## Plasma oxylipins in arterial blood of fetal sheep after chronic high-altitude hypoxia versus normoxia

Chronic gestational hypoxia was produced by housing pregnant ewes at 3800 m for more than 100 days, with control ewes at low altitude, and arterial plasma was taken from their fetuses. A targeted mass spectrometry panel measured oxylipins, lipid mediators formed from polyunsaturated fatty acids by cyclooxygenase, lipoxygenase and cytochrome P450 pathways. The sheep model is used to study how fetal hypoxia leads to growth restriction and later disease.

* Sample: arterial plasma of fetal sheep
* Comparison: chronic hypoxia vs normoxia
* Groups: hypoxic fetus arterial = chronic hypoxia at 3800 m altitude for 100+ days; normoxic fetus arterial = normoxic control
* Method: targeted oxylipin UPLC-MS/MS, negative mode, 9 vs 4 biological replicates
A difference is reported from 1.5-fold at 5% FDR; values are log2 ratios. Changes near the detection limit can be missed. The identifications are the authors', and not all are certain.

Of 49 compounds tested, none was higher and 2 lower in “hypoxic fetus arterial” than in “normoxic fetus arterial”.

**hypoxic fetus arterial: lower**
{"name": "17,18-DiHETE", "log2 fold change": -1.5, "consistent replicates": "9/9", "q": 0.02}
{"name": "15-HEPE", "log2 fold change": -1.4, "consistent replicates": "9/9", "q": 0.04}

Both lower compounds come from eicosapentaenoic acid: 15-HEPE is a 15-lipoxygenase product, and 17,18-DiHETE is the diol formed when soluble epoxide hydrolase opens the 17,18-epoxide. The hypoxic animals were kept at a different station, so diet-driven omega-3 status may contribute alongside low oxygen.